## Q6ZQU3 cDNA FLJ46889 fis, clone UTERU3017995, highly similar to Homo sapiens likely ortholog of rat p47 (p47), Homo sapiens

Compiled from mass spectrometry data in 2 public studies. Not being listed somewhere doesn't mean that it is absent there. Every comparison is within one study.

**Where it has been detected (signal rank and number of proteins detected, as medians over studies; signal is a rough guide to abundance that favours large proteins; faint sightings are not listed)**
  skeletal muscle interstitial fluid [rank 260 of 380 (1 study)]
  MAST109 cells [rank 1500 of 8700 (1 study)]
  KCNR cells [rank 1700 of 8700 (1 study)]
  Mast97 cells [rank 1700 of 8700 (1 study)]